Title: Caenorhabditis elegans lap-1 Leucine aminopeptidase 1

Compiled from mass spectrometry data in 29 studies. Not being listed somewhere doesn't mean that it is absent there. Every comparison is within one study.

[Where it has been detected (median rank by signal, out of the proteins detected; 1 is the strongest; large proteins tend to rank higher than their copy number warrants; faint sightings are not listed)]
• gravid adult	no. 310 of 3400 (1 study)
• embryo	no. 350 of 1900 (1 study)
• whole organism	no. 590 of 4100 (6 studies, 420 to 1500)
• whole animal	no. 660 of 5000 (3 studies, 500 to 870)
• young adult	no. 660 of 4900 (3 studies, 540 to 660)
• intestine	no. 470 of 2100 (1 study)
• whole body	no. 720 of 4900 (8 studies, middle half 470 to 990)
• gonad	no. 520 of 2500 (1 study)
• whole worm	no. 420 of 1400 (1 study)
• dauer larva	no. 630 of 3100 (1 study)
• larva	no. 800 of 3300 (1 study)
• adult worm	no. 800 of 2100 (1 study)
• L4 larva	no. 1100 of 3800 (2 studies, 780 to 1400)

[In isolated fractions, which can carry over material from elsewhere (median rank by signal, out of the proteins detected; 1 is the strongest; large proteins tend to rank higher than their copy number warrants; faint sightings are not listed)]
• whole-animal lysate, soluble fraction	no. 390 of 4000 (1 study)
• whole animal, insoluble fraction	no. 390 of 3900 (1 study)

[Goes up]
• day 5 vs day 1 of adulthood, wild type [whole adult C. elegans worms]: 1.9x (n=4)

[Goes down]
• adult day 10 vs adult day 1 [single whole adult Caenorhabditis elegans worms]: 2.1x (n=10)
• adult day 10 vs adult day 5 [single whole adult Caenorhabditis elegans worms]: 1.6x (n=10)
• day 6 vs day 0, wild type [insoluble protein aggregates from Caenorhabditis elegans]: 1.6x (n=3)
• adult day 12 vs adult day 2, both control RNAi [whole adult Caenorhabditis elegans worms fed E. coli HT115]: 1.7x (n=5)

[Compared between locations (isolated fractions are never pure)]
• gonad vs intestine, tissue pooled from five worms [Caenorhabditis elegans]: 1.7x lower (n=4)